# DAB1, DAB adaptor protein 1, Sus scrofa

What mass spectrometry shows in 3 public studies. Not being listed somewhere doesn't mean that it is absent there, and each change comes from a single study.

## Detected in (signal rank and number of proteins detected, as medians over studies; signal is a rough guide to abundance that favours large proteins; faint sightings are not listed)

- jejunum | #1900 of 3500 (1 study)
- liver | #2500 of 5600 (1 study)
- pituitary gland | #3500 of 6400 (1 study)